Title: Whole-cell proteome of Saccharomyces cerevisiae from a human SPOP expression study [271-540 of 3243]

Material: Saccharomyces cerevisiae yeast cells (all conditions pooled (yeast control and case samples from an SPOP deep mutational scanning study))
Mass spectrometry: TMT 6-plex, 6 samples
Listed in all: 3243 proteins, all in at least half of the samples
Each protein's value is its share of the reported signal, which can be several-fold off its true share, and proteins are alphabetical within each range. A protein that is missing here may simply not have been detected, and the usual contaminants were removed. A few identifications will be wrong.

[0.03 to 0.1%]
AAT2 (Aspartate aminotransferase, cytoplasmic); ABF2 (ARS-binding factor 2, mitochondrial); ABP1 (Actin-binding protein); ADE1 (Phosphoribosylaminoimidazole-succinocarboxamide synthase); ADE16 (Bifunctional purine biosynthesis protein ADE16); ADE17 (Bifunctional purine biosynthesis protein ADE17); ADE2 (Phosphoribosylaminoimidazole carboxylase); ADE4 (Amidophosphoribosyltransferase); ADE6 (Phosphoribosylformylglycinamidine synthase); ADH3 (Alcohol dehydrogenase 3, mitochondrial); ADH6 (NADP-dependent alcohol dehydrogenase 6); ADO1 (Adenosine kinase); AHA1 (Hsp90 co-chaperone AHA1); AHP1 (Peroxiredoxin AHP1); AIM9 (Altered inheritance of mitochondria protein 9, mitochondrial); ALD4 (Potassium-activated aldehyde dehydrogenase, mitochondrial); ALD5 (Aldehyde dehydrogenase 5, mitochondrial).
ANB1 (Eukaryotic translation initiation factor 5A-2); APE1 (Vacuolar aminopeptidase 1); ARA1 (D-arabinose dehydrogenase [NAD(P)+] heavy chain); ARG1 (Argininosuccinate synthase); ARG4 (Argininosuccinate lyase); ARG7 (Arginine biosynthesis bifunctional protein ArgJ, mitochondrial); ARO2 (Chorismate synthase ARO2); ARO3 (Phospho-2-dehydro-3-deoxyheptonate aldolase, phenylalanine-inhibited); ARP2 (Actin-related protein 2); ASN2 (Asparagine synthetase [glutamine-hydrolyzing] 2); AYR1 (NADPH-dependent 1-acyldihydroxyacetone phosphate reductase); BBC1 (Myosin tail region-interacting protein MTI1); BCY1 (cAMP-dependent protein kinase regulatory subunit); BGL2 (Glucan 1,3-beta-glucosidase); CAR1 (Arginase); CAR2 (Ornithine aminotransferase); CBF5 (H/ACA ribonucleoprotein complex subunit CBF5).
CBR1 (NADH-cytochrome b5 reductase 1); CCT2 (T-complex protein 1 subunit beta); CCT3 (T-complex protein 1 subunit gamma); CCT5 (T-complex protein 1 subunit epsilon); CCT6 (T-complex protein 1 subunit zeta); CCT7 (T-complex protein 1 subunit eta); CCT8 (T-complex protein 1 subunit theta); CDC12 (Cell division control protein 12); CDC28 (Cyclin-dependent kinase 1); CDC3 (Cell division control protein 3); CDC39 (General negative regulator of transcription subunit 1); CDC53 (Cell division control protein 53); CKA1 (Casein kinase II subunit alpha); CMK2 (Calcium/calmodulin-dependent protein kinase II); COF1 (Cofilin); COR1 (Cytochrome b-c1 complex subunit 1, mitochondrial); CRN1 (Coronin-like protein).
CTR9 (RNA polymerase-associated protein CTR9); DBP2 (ATP-dependent RNA helicase DBP2); DBP3 (ATP-dependent RNA helicase DBP3); DBP5 (ATP-dependent RNA helicase DBP5); DPH5 (Diphthine methyl ester synthase); DUR1,2 (Urea amidolyase); DYS1 (Deoxyhypusine synthase); ECM29 (Proteasome component ECM29); EFB1 (Elongation factor 1-beta); EGD1 (Nascent polypeptide-associated complex subunit beta-1); EGD2 (Nascent polypeptide-associated complex subunit alpha); EIS1 (Eisosome protein 1); EMI2 (Putative glucokinase-2); ERG10 (Acetyl-CoA acetyltransferase); ERG26 (Sterol-4-alpha-carboxylate 3-dehydrogenase ERG26, decarboxylating); ERG9 (Squalene synthase ERG9); ETT1 (Enhancer of translation termination 1).
FAA4 (Long-chain-fatty-acid--CoA ligase 4); FKS1 (1,3-beta-glucan synthase component FKS1); FMP52 (Protein FMP52, mitochondrial); FPR3 (Peptidyl-prolyl cis-trans isomerase); FPR4 (FK506-binding protein 4); FRS1 (Phenylalanine--tRNA ligase beta subunit); FSH1 (Family of serine hydrolases 1); FUM1 (Fumarate hydratase, mitochondrial); FUR1 (Uracil phosphoribosyltransferase); GCV1 (Aminomethyltransferase, mitochondrial); GCV2 (Glycine dehydrogenase (decarboxylating), mitochondrial); GDI1 (Rab GDP-dissociation inhibitor); GET3 (ATPase GET3); GLR1 (Glutathione reductase); GPD1 (Glycerol-3-phosphate dehydrogenase [NAD(+)] 1); GPP2 (Glycerol-1-phosphate phosphohydrolase 2); GRE3 (NADPH-dependent aldose reductase GRE3).
GSF2 (Glucose-signaling factor 2); GSH2 (Glutathione synthetase GSH2); GSP2 (GTP-binding nuclear protein GSP2/CNR2); GUK1 (Guanylate kinase); GVP36 (Protein GVP36); HAS1 (ATP-dependent RNA helicase HAS1); HCR1 (Eukaryotic translation initiation factor 3 subunit J); HHF1 (Histone H4); HIS1 (ATP phosphoribosyltransferase); HIS5 (Histidinol-phosphate aminotransferase); HIS7 (Imidazole glycerol phosphate synthase hisHF); HMG1 (3-hydroxy-3-methylglutaryl-coenzyme A reductase 1); HOM3 (Aspartokinase); HSP10 (10 kDa heat shock protein, mitochondrial); HSP26 (Heat shock protein 26); HTA2 (Histone H2A.2); HYP2 (Eukaryotic translation initiation factor 5A-1).
IDH1 (Isocitrate dehydrogenase [NAD] subunit 1, mitochondrial); IDH2 (Isocitrate dehydrogenase [NAD] subunit 2, mitochondrial); ILV1 (Threonine dehydratase, mitochondrial); KAP95 (Importin subunit beta-1); KES1 (Oxysterol-binding protein homolog 4); KGD1 (2-oxoglutarate dehydrogenase, mitochondrial); LAP3 (Cysteine proteinase 1, mitochondrial); LHS1 (Heat shock protein 70 homolog LHS1); LPD1 (Dihydrolipoyl dehydrogenase, mitochondrial); LSC1 (Succinate--CoA ligase [ADP-forming] subunit alpha, mitochondrial); LSC2 (Succinate--CoA ligase [ADP-forming] subunit beta, mitochondrial); LYS4 (Homoaconitase, mitochondrial); MAE1 (NAD-dependent malic enzyme, mitochondrial); MDH1 (Malate dehydrogenase, mitochondrial); MIS1 (C-1-tetrahydrofolate synthase, mitochondrial); MRH1 (Protein MRH1); MVD1 (Diphosphomevalonate decarboxylase).
MYO3 (Myosin-3); NAT1 (N-terminal acetyltransferase A complex subunit NAT1); NCP1 (NADPH--cytochrome P450 reductase); NDE1 (External NADH-ubiquinone oxidoreductase 1, mitochondrial); NHP6A (Non-histone chromosomal protein 6A); NMA111 (Pro-apoptotic serine protease NMA111); NOC2 (Nucleolar complex protein 2); NOP7 (Pescadillo homolog); NPL3 (Serine/arginine (SR)-type shuttling mRNA binding protein NPL3); NPT1 (Nicotinate phosphoribosyltransferase); NSR1 (Nuclear localization sequence-binding protein); NTH1 (Cytosolic neutral trehalase); OLE1 (Acyl-CoA desaturase 1); OXP1 (5-oxoprolinase); PAA1 (Polyamine N-acetyltransferase 1); PCS60 (Oxalate--CoA ligase); PDB1 (Pyruvate dehydrogenase E1 component subunit beta, mitochondrial).
PDC5 (Pyruvate decarboxylase isozyme 2); PDR16 (Phosphatidylinositol transfer protein PDR16); PDR5 (Pleiotropic ABC efflux transporter of multiple drugs); PET9 (ADP,ATP carrier protein 2); PGM2 (Phosphoglucomutase 2); PHB1 (Prohibitin-1); PHB2 (Prohibitin-2); PHO88 (SRP-independent targeting protein 3); PIM1 (Lon protease homolog, mitochondrial); PMI40 (Mannose-6-phosphate isomerase); PNC1 (Nicotinamidase); PRB1 (Cerevisin); PRD1 (Saccharolysin); PRE1 (Proteasome subunit beta type-4); PRE7 (Proteasome subunit beta type-6); PRE8 (Proteasome subunit alpha type-2); PRE9 (Proteasome subunit alpha type-3).
PRO2 (Gamma-glutamyl phosphate reductase); PRP43 (Pre-mRNA-splicing factor ATP-dependent RNA helicase PRP43); PRS3 (Ribose-phosphate pyrophosphokinase 3); PUF6 (Pumilio homology domain family member 6); PUP2 (Proteasome subunit alpha type-5); PYP1 (Polyol phosphate phosphatase PYP1); RFA1 (Replication factor A protein 1); RLI1 (Translation initiation factor RLI1); RNA1 (Ran GTPase-activating protein 1); RNR1 (Ribonucleoside-diphosphate reductase large chain 1); RPA49 (DNA-directed RNA polymerase I subunit RPA49); RPL22A (Large ribosomal subunit protein eL22A); RPL24A (Large ribosomal subunit protein eL24A); RPL43B (Large ribosomal subunit protein eL43B); RPN1 (26S proteasome regulatory subunit RPN1); RPN7 (26S proteasome regulatory subunit RPN7); RPN8 (26S proteasome regulatory subunit RPN8).
RPN9 (26S proteasome regulatory subunit RPN9); RPP2A (Large ribosomal subunit protein P2A); RPP2B (Large ribosomal subunit protein P2B); RPS0A (Small ribosomal subunit protein uS2A); RPS10B (Small ribosomal subunit protein eS10B); RPS12 (Small ribosomal subunit protein eS12); RPT1 (26S proteasome regulatory subunit 7 homolog); RPT2 (26S proteasome regulatory subunit 4 homolog); RPT3 (26S proteasome regulatory subunit 6B homolog); RPT4 (26S proteasome subunit RPT4); RPT5 (26S proteasome regulatory subunit 6A); RSP5 (E3 ubiquitin-protein ligase RSP5); RVB1 (RuvB-like protein 1); RVB2 (RuvB-like protein 2); RVS161 (Reduced viability upon starvation protein 161); SAC1 (Phosphatidylinositol-3-phosphatase SAC1); SAM1 (S-adenosylmethionine synthase 1).
SAR1 (Small COPII coat GTPase SAR1); SCL1 (Proteasome subunit alpha type-1); SEC14 (SEC14 cytosolic factor); SEC18 (Vesicular-fusion protein SEC18); SEC21 (Coatomer subunit gamma); SEC23 (Protein transport protein SEC23); SEC24 (Protein transport protein SEC24); SEC27 (Coatomer subunit beta'); SEC53 (Phosphomannomutase); SEC63 (Protein translocation protein SEC63); SEC7 (ADP-ribosylation factor guanine nucleotide-exchange factor SEC7); SER1 (Phosphoserine aminotransferase); SGT2 (Small glutamine-rich tetratricopeptide repeat-containing protein 2); SIS1 (Protein SIS1); SLC1 (1-acyl-sn-glycerol-3-phosphate acyltransferase); SNZ1 (Pyridoxal 5'-phosphate synthase subunit SNZ1); SPF1 (Endoplasmic reticulum transmembrane helix translocase).
SPT16 (FACT complex subunit SPT16); SPT5 (Transcription elongation factor SPT5); SPT6 (Transcription elongation factor SPT6); SRO9 (RNA-binding protein SRO9); SRP1 (Importin subunit alpha); SRV2 (Adenylyl cyclase-associated protein); SSA4 (Heat shock protein SSA4); SSE2 (Heat shock protein homolog SSE2); SSS1 (Protein transport protein SSS1); SUI2 (Eukaryotic translation initiation factor 2 subunit alpha); SXM1 (Importin beta SMX1); TCB3 (Tricalbin-3); TCP1 (T-complex protein 1 subunit alpha); TIF3 (Eukaryotic translation initiation factor 4B); TIF35 (Eukaryotic translation initiation factor 3 subunit G); TIF4631 (Eukaryotic initiation factor 4F subunit p150); TIF5 (Eukaryotic translation initiation factor 5).
TIM44 (Mitochondrial import inner membrane translocase subunit TIM44); TOM1 (E3 ubiquitin-protein ligase TOM1); TOP2 (DNA topoisomerase 2); TPD3 (Protein phosphatase PP2A regulatory subunit A); TPS1 (Alpha,alpha-trehalose-phosphate synthase [UDP-forming] 56 kDa subunit); TPS2 (Trehalose-phosphatase); TRP2 (Anthranilate synthase component 1); TRP3 (Multifunctional tryptophan biosynthesis protein); TRR1 (Thioredoxin reductase 1); TRX2 (Thioredoxin-2); TSL1 (Trehalose synthase complex regulatory subunit TSL1); TUB2 (Tubulin beta chain); TUF1 (Elongation factor Tu, mitochondrial); UBP6 (Ubiquitin carboxyl-terminal hydrolase 6); URA1 (Dihydroorotate dehydrogenase (fumarate)); URA5 (Orotate phosphoribosyltransferase 1); URA7 (CTP synthase 1).
UTP10 (U3 small nucleolar RNA-associated protein 10); UTP20 (U3 small nucleolar RNA-associated protein 20); VIP1 (Inositol hexakisphosphate and diphosphoinositol-pentakisphosphate kinase); VMA10 (V-type proton ATPase subunit G); VMA13 (V-type proton ATPase subunit H); VMA5 (V-type proton ATPase subunit C); VPH1 (V-type proton ATPase subunit a, vacuolar isoform); VPS13 (Intermembrane lipid transfer protein VPS13); VTC2 (Vacuolar transporter chaperone complex subunit 2); VTC3 (Vacuolar transporter chaperone 3 complex subunit 3); WRS1 (Tryptophan--tRNA ligase, cytoplasmic); WTM1 (Transcriptional modulator WTM1); YBT1 (ATP-dependent bile acid permease); YCF1 (Metal resistance protein YCF1); YCP4 (Flavoprotein-like protein YCP4); YCR102C (Uncharacterized protein YCR102C); YDJ1 (Mitochondrial protein import protein MAS5).
YDL124W (NADPH-dependent alpha-keto amide reductase); YKT6 (Synaptobrevin homolog YKT6); YMR027W (Damage-control phosphatase YMR027W); YMR226C (NADP-dependent 3-hydroxy acid dehydrogenase); YNL134C (Uncharacterized protein YNL134C); YNL247W (Cysteine--tRNA ligase); YNR021W (UPF0674 endoplasmic reticulum membrane protein YNR021W); YOL098C (Uncharacterized protein YOL098C); YOP1 (Protein YOP1); YPT1 (GTP-binding protein YPT1); YPT7 (Ypt/Rab-type GTPase YPT7); YRA1 (RNA annealing protein YRA1); YRB1 (Ran-specific GTPase-activating protein 1); YRO2 (Protein YRO2); ZWF1 (Glucose-6-phosphate 1-dehydrogenase).